Chlamydomonas reinhardtii CHLRE_16g688050v5 – Uncharacterized protein

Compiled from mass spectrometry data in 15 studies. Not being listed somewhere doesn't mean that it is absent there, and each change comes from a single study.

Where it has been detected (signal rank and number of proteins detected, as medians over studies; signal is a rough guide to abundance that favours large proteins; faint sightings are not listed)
* cultured cells [rank 890 of 2700 (15 studies, middle half 680 to 1000)]

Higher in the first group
* isolated cilia of Chlamydomonas reinhardtii strain CC-124 (M32); fmg1a-fmg1b double mutant vs wild type: 1.6x (n=5)

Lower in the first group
* Chlamydomonas reinhardtii CC-4349 cells grown photoautotrophically; very low CO2 (24 h) vs high CO2, in wild type: 1.7x (n=6)